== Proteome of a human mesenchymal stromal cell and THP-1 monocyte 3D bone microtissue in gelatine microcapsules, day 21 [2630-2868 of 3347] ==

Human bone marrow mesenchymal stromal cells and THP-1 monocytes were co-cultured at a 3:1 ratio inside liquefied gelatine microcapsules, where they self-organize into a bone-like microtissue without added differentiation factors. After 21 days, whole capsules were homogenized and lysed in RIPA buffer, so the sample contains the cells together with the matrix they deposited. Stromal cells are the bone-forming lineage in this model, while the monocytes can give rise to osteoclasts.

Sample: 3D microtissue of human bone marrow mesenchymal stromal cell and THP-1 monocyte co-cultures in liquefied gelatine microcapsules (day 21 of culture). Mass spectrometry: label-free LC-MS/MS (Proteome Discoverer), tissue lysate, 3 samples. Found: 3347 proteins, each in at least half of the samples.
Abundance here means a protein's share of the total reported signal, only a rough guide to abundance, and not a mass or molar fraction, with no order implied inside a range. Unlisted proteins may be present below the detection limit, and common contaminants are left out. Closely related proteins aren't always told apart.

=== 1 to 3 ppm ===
gene	accession	protein
AAK1	Q2M2I8	AP2-associated protein kinase 1
AARS2	Q5JTZ9	Alanine--tRNA ligase, mitochondrial
ACAN	P16112	Aggrecan core protein
ACOX3	O15254	Peroxisomal acyl-coenzyme A oxidase 3
ADAP1	O75689	Arf-GAP with dual PH domain-containing protein 1
ADGRE5	P48960	Adhesion G protein-coupled receptor E5
AHNAK2	Q8IVF2	Protein AHNAK2
AIDA	Q96BJ3	Axin interactor, dorsalization-associated protein
AKT1	P31749	RAC-alpha serine/threonine-protein kinase
ALDH3B1	P43353	Aldehyde dehydrogenase family 3 member B1
ALYREF	Q86V81	THO complex subunit 4
ANP32A	P39687	Acidic leucine-rich nuclear phosphoprotein 32 family member A
AP3M2	P53677	AP-3 complex subunit mu-2
ARFGAP1	Q8N6T3	ADP-ribosylation factor GTPase-activating protein 1
ARFGEF1	Q9Y6D6	Brefeldin A-inhibited guanine nucleotide-exchange protein 1
ARG1	P05089	Arginase-1
ARHGAP30	Q7Z6I6	Rho GTPase-activating protein 30
ASH2L	Q9UBL3	Set1/Ash2 histone methyltransferase complex subunit ASH2
ATP11C	Q8NB49	Phospholipid-transporting ATPase IG
ATP2A3	Q93084	Sarcoplasmic/endoplasmic reticulum calcium ATPase 3
ATRAID	Q6UW56	All-trans retinoic acid-induced differentiation factor
ATRN	O75882	Attractin
BRD3	Q15059	Bromodomain-containing protein 3
BRIX1	Q8TDN6	Ribosome biogenesis protein BRX1 homolog
C2	P06681	Complement C2
CALHM5	Q8N5C1	Calcium homeostasis modulator protein 5
CBX1	P83916	Chromobox protein homolog 1
CCDC22	O60826	Coiled-coil domain-containing protein 22
CCDC93	Q567U6	Coiled-coil domain-containing protein 93
CCPG1	Q9ULG6	Cell cycle progression protein 1
CCZ1B	P86790	Vacuolar fusion protein CCZ1 homolog B
CDK1	P06493	Cyclin-dependent kinase 1
CHLSN	Q9BRJ6	Protein cholesin
CIRBP	Q14011	Cold-inducible RNA-binding protein
CLIP1	P30622	CAP-Gly domain-containing linker protein 1
CMBL	Q96DG6	Carboxymethylenebutenolidase homolog
COX7C	P15954	Cytochrome c oxidase subunit 7C, mitochondrial
CPNE6	O95741	Copine-6
CRABP2	P29373	Cellular retinoic acid-binding protein 2
CRISPLD1	Q9H336	Cysteine-rich secretory protein LCCL domain-containing 1
CSNK1G2	P78368	Casein kinase I isoform gamma-2
CXCL12	P48061	Stromal cell-derived factor 1
CYB561A3	Q8NBI2	Lysosomal membrane ascorbate-dependent ferrireductase CYB561A3
CYCS	P99999	Cytochrome c
CYP20A1	Q6UW02	Cytochrome P450 20A1
DCPS	Q96C86	m7GpppX diphosphatase
DGKZ	Q13574	Diacylglycerol kinase zeta
DHX16	O60231	Pre-mRNA-splicing factor ATP-dependent RNA helicase DHX16
DHX38	Q92620	Pre-mRNA-splicing factor ATP-dependent RNA helicase PRP16
DNAJC2	Q99543	DnaJ homolog subfamily C member 2
DOLPP1	Q86YN1	Dolichyldiphosphatase 1
DTYMK	P23919	Thymidylate kinase
ECM1	Q16610	Extracellular matrix protein 1
EFL1	Q7Z2Z2	Elongation factor-like GTPase 1
EIF2B2	P49770	Translation initiation factor eIF2B subunit beta
EIF4G3	O43432	Eukaryotic translation initiation factor 4 gamma 3
ELMOD2	Q8IZ81	ELMO domain-containing protein 2
ELOVL5	Q9NYP7	Very long chain fatty acid elongase 5
EMC8	O43402	ER membrane protein complex subunit 8
EMILIN2	Q9BXX0	EMILIN-2
EWSR1	Q01844	RNA-binding protein EWS
EXOC1	Q9NV70	Exocyst complex component 1
EXOC2	Q96KP1	Exocyst complex component 2
EXOC3	O60645	Exocyst complex component 3
FABP3	P05413	Fatty acid-binding protein, heart
FADS2	O95864	Acyl-CoA 6-desaturase
FAM162A	Q96A26	Protein FAM162A
FCGR1A	P12314	High affinity immunoglobulin gamma Fc receptor I
FDXR	P22570	NADPH:adrenodoxin oxidoreductase, mitochondrial
FGFRL1	Q8N441	Fibroblast growth factor receptor-like 1
FMOD	Q06828	Fibromodulin
FNTB	P49356	Protein farnesyltransferase subunit beta
FZD1	Q9UP38	Frizzled-1
G6PC3	Q9BUM1	Glucose-6-phosphatase 3
GALC	P54803	Galactocerebrosidase
GBF1	Q92538	Golgi-specific brefeldin A-resistance guanine nucleotide exchange factor 1
GMIP	Q9P107	GEM-interacting protein
GNLY	P22749	Granulysin
GSDMD	P57764	Gasdermin-D
GTPBP4	Q9BZE4	GTP-binding protein 4
HACL1	Q9UJ83	2-hydroxyacyl-CoA lyase 1
HCCS	P53701	Holocytochrome c-type synthase
HDHD5	Q9BXW7	Haloacid dehalogenase-like hydrolase domain-containing 5
HLA-DRA	P01903	HLA class II histocompatibility antigen, DR alpha chain
HNRNPDL	O14979	Heterogeneous nuclear ribonucleoprotein D-like
HNRNPH3	P31942	Heterogeneous nuclear ribonucleoprotein H3
HTATIP2	Q9BUP3	Protein HTATIP2
HTRA2	O43464	Serine protease HTRA2, mitochondrial
IFNGR1	P15260	Interferon gamma receptor 1
IFT25	Q9Y547	Intraflagellar transport protein 25 homolog
IGFBP4	P22692	Insulin-like growth factor-binding protein 4
IK	Q13123	Protein Red
IMPDH1	P20839	Inosine-5'-monophosphate dehydrogenase 1
ISG15	P05161	Ubiquitin-like protein ISG15
IWS1	Q96ST2	Protein IWS1 homolog
KHSRP	Q92945	Far upstream element-binding protein 2
KIAA0930	Q6ICG6	Uncharacterized protein KIAA0930
KPNA6	O60684	Importin subunit alpha-7
L3HYPDH	Q96EM0	Trans-3-hydroxy-L-proline dehydratase
LAMA2	P24043	Laminin subunit alpha-2
LCLAT1	Q6UWP7	Lysocardiolipin acyltransferase 1
LILRB4	Q8NHJ6	Leukocyte immunoglobulin-like receptor subfamily B member 4
LPAR1	Q92633	Lysophosphatidic acid receptor 1
LRRC8C	Q8TDW0	Volume-regulated anion channel subunit LRRC8C
MAK16	Q9BXY0	Protein MAK16 homolog
MAMDC2	Q7Z304	MAM domain-containing protein 2
MARCHF5	Q9NX47	E3 ubiquitin-protein ligase MARCHF5
MEST	Q5EB52	Mesoderm-specific transcript homolog protein
MFAP1	P55081	Microfibrillar-associated protein 1
MICU1	Q9BPX6	Calcium uptake protein 1, mitochondrial
MLKL	Q8NB16	Mixed lineage kinase domain-like protein
MROH1	Q8NDA8	Maestro heat-like repeat-containing protein family member 1
MRPL44	Q9H9J2	Large ribosomal subunit protein mL44
MRRF	Q96E11	Ribosome-recycling factor, mitochondrial
MSH2	P43246	DNA mismatch repair protein Msh2
MTM1	Q13496	Myotubularin
MTPN	P58546	Myotrophin
MYO9B	Q13459	Unconventional myosin-IXb
NADK2	Q4G0N4	NAD kinase 2, mitochondrial
NCDN	Q9UBB6	Neurochondrin
NCF1B	A6NI72	Putative neutrophil cytosol factor 1B
NDRG3	Q9UGV2	Protein NDRG3
NDUFA13	Q9P0J0	NADH dehydrogenase [ubiquinone] 1 alpha subcomplex subunit 13
NDUFB7	P17568	NADH dehydrogenase [ubiquinone] 1 beta subcomplex subunit 7
NELFE	P18615	Negative elongation factor E
NOG	Q13253	Noggin
NOP2	P46087	28S rRNA (cytosine(4447)-C(5))-methyltransferase
NRBP1	Q9UHY1	Nuclear receptor-binding protein
NT5DC3	Q86UY8	5'-nucleotidase domain-containing protein 3
NUP188	Q5SRE5	Nucleoporin NUP188
NUP37	Q8NFH4	Nucleoporin Nup37
OAS3	Q9Y6K5	2'-5'-oligoadenylate synthase 3
PAAF1	Q9BRP4	Proteasomal ATPase-associated factor 1
PALM2AKAP2	Q9Y2D5	PALM2-AKAP2 fusion protein
PARL	Q9H300	Presenilin-associated rhomboid-like protein, mitochondrial
PDE12	Q6L8Q7	2',5'-phosphodiesterase 12
PDS5B	Q9NTI5	Sister chromatid cohesion protein PDS5 homolog B
PGGT1B	P53609	Geranylgeranyl transferase type-1 subunit beta
PHAX	Q9H814	Phosphorylated adapter RNA export protein
PIR	O00625	Pirin
PLCB2	Q00722	1-phosphatidylinositol 4,5-bisphosphate phosphodiesterase beta-2
PLEKHF2	Q9H8W4	Pleckstrin homology domain-containing family F member 2
PLXDC2	Q6UX71	Plexin domain-containing protein 2
PLXND1	Q9Y4D7	Plexin-D1
PMVK	Q15126	Phosphomevalonate kinase
POLR1G	O15446	DNA-directed RNA polymerase I subunit RPA34
POMGNT2	Q8NAT1	Protein O-linked-mannose beta-1,4-N-acetylglucosaminyltransferase 2
PON2	Q15165	Serum paraoxonase/arylesterase 2
PPIG	Q13427	Peptidyl-prolyl cis-trans isomerase G
PPM1B	O75688	Protein phosphatase 1B
PRKACB	P22694	cAMP-dependent protein kinase catalytic subunit beta
PRKAG1	P54619	5'-AMP-activated protein kinase subunit gamma-1
PRRC2C	Q9Y520	Protein PRRC2C
PSEN1	P49768	Presenilin-1
PSME4	Q14997	Proteasome activator complex subunit 4
PTGES2	Q9H7Z7	Prostaglandin E synthase 2
PTK2B	Q14289	Protein-tyrosine kinase 2-beta
PUM3	Q15397	Pumilio homolog 3
RAB22A	Q9UL26	Ras-related protein Rab-22A
RAB24	Q969Q5	Ras-related protein Rab-24
RAB3D	O95716	Ras-related protein Rab-3D
RAB4B	P61018	Ras-related protein Rab-4B
RABGAP1	Q9Y3P9	Rab GTPase-activating protein 1
RABGAP1L	Q5R372	Rab GTPase-activating protein 1-like
RANGAP1	P46060	Ran GTPase-activating protein 1
RASA1	P20936	Ras GTPase-activating protein 1
RASA2	Q15283	Ras GTPase-activating protein 2
RBM14	Q96PK6	RNA-binding protein 14
RBM15	Q96T37	RNA-binding protein 15
RBMX2	Q9Y388	RNA-binding motif protein, X-linked 2
RBX1	P62877	E3 ubiquitin-protein ligase RBX1
RETSAT	Q6NUM9	All-trans-retinol 13,14-reductase
RFC3	P40938	Replication factor C subunit 3
RHOT1	Q8IXI2	Mitochondrial Rho GTPase 1
RIC8A	Q9NPQ8	Chaperone Ric-8A
RNASE2	P10153	Non-secretory ribonuclease
RNASE3	P12724	Eosinophil cationic protein
RNASEL	Q05823	2-5A-dependent ribonuclease
RNASET2	O00584	Ribonuclease T2
RNMT	O43148	mRNA cap guanine-N(7) methyltransferase
RRP9	O43818	U3 small nucleolar RNA-interacting protein 2
SAP18	O00422	Histone deacetylase complex subunit SAP18
SDF4	Q9BRK5	45 kDa calcium-binding protein
SDSL	Q96GA7	Serine dehydratase-like
SEC24A	O95486	Protein transport protein Sec24A
SEPTIN6	Q14141	Septin-6
SEPTIN8	Q92599	Septin-8
SF3A3	Q12874	Splicing factor 3A subunit 3
SGCD	Q92629	Delta-sarcoglycan
SHOC2	Q9UQ13	Leucine-rich repeat protein SHOC-2
SIN3A	Q96ST3	Paired amphipathic helix protein Sin3a
SKIC2	Q15477	Superkiller complex protein 2
SKIC3	Q6PGP7	Superkiller complex protein 3
SLC35E1	Q96K37	Solute carrier family 35 member E1
SLC39A10	Q9ULF5	Zinc transporter ZIP10
SLC39A6	Q13433	Zinc transporter ZIP6
SMAD2	Q15796	Mothers against decapentaplegic homolog 2
SMAP1	Q8IYB5	Stromal membrane-associated protein 1
SNX1	Q13596	Sorting nexin-1
SOAT1	P35610	Sterol O-acyltransferase 1
SORBS1	Q9BX66	Sorbin and SH3 domain-containing protein 1
SPRYD7	Q5W111	SPRY domain-containing protein 7
SRI	P30626	Sorcin
SRPK1	Q96SB4	SRSF protein kinase 1
STAT6	P42226	Signal transducer and activator of transcription 6
STX3	Q13277	Syntaxin-3
SUPT5H	O00267	Transcription elongation factor SPT5
SUPT6H	Q7KZ85	Transcription elongation factor SPT6
TACO1	Q9BSH4	Translational activator of cytochrome c oxidase 1
TBC1D23	Q9NUY8	TBC1 domain family member 23
TGFB1	P01137	Transforming growth factor beta-1 proprotein
TGFBR1	P36897	TGF-beta receptor type-1
THEM6	Q8WUY1	Protein THEM6
THEMIS2	Q5TEJ8	Protein THEMIS2
TM7SF3	Q9NS93	Transmembrane 7 superfamily member 3
TMBIM6	P55061	Bax inhibitor 1
TMEM181	Q9P2C4	Transmembrane protein 181
TMEM230	Q96A57	Transmembrane protein 230
TMEM256	Q8N2U0	Transmembrane protein 256
TMEM38B	Q9NVV0	Trimeric intracellular cation channel type B
TNFAIP2	Q03169	Tumor necrosis factor alpha-induced protein 2
TNPO3	Q9Y5L0	Transportin-3
TOMM22	Q9NS69	Mitochondrial import receptor subunit TOM22 homolog
TSG101	Q99816	Tumor susceptibility gene 101 protein
TSPAN14	Q8NG11	Tetraspanin-14
TVP23C	Q96ET8	Golgi apparatus membrane protein TVP23 homolog C
UBE2Q1	Q7Z7E8	Ubiquitin-conjugating enzyme E2 Q1
UBE2V1	Q13404	Ubiquitin-conjugating enzyme E2 variant 1
UFC1	Q9Y3C8	Ubiquitin-fold modifier-conjugating enzyme 1
VASN	Q6EMK4	Vasorin
VPS11	Q9H270	Vacuolar protein sorting-associated protein 11 homolog
VPS4A	Q9UN37	Vacuolar protein sorting-associated protein 4A
WASHC2A	Q641Q2	WASH complex subunit 2A
WASHC4	Q2M389	WASH complex subunit 4
WASL	O00401	Actin nucleation-promoting factor WASL
WDR43	Q15061	WD repeat-containing protein 43
WNT5B	Q9H1J7	Protein Wnt-5b
YARS2	Q9Y2Z4	Tyrosine--tRNA ligase, mitochondrial
YY1	P25490	Transcriptional repressor protein YY1